lec-1 – 32 kDa beta-galactoside-binding lectin in Caenorhabditis elegans [P36573]

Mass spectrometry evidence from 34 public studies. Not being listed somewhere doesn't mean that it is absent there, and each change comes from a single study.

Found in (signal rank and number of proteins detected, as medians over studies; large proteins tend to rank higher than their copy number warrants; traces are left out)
whole body	no. 92 of 4700 (9 studies, middle half 82 to 110)
gravid adult	no. 110 of 3400 (1 study)
whole organism	no. 120 of 3800 (7 studies, 20 to 1100)
whole worm	no. 81 of 1400 (1 study)
L4 larva	no. 97 of 1700 (1 study)
young adult	no. 130 of 3000 (4 studies, 15 to 370)
dauer larva	no. 150 of 3100 (1 study)
adult worm	no. 120 of 2100 (1 study)
intestine	no. 130 of 2100 (1 study)
larva	no. 170 of 3300 (1 study)
gonad	no. 160 of 2500 (1 study)
whole animal	no. 240 of 3300 (4 studies, 52 to 320)
germline	no. 120 of 720 (1 study)
whole body (Caenorhabditis elegans with Salmonella enterica)	no. 130 of 320 (1 study)
embryo	no. 380 of 1900 (1 study)

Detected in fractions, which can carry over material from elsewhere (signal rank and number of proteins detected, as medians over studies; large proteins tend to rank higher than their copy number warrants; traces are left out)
whole animal, insoluble fraction	no. 57 of 3900 (1 study)
whole animal, polysomes	no. 120 of 2900 (1 study)
whole-animal lysate, soluble fraction	no. 170 of 4000 (1 study)
whole-animal lysate, insoluble fraction	no. 190 of 2700 (1 study)
larva, soluble fraction	no. 140 of 790 (1 study)

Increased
insoluble fraction of lysate from non-synchronized hsp-17 deletion Caenorhabditis elegans heated at 37 °C; added Sip1 vs no added chaperone: 1.5-fold (n=4)

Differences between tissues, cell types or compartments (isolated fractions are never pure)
Caenorhabditis elegans; gonad vs intestine, tissue pooled from five worms: 1.7-fold lower (n=4)

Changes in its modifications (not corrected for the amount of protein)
K221 ubiquitination (diGly remnant on lysine) (P36573): whole day-5 adult Caenorhabditis elegans worms; rpn-6 RNAi vs empty-vector RNAi: 1.7-fold higher (n=3)
K7 ubiquitination (diGly remnant on lysine) (P36573): whole day-5 adult Caenorhabditis elegans worms; rpn-6 RNAi vs empty-vector RNAi: 1.6-fold higher (n=3)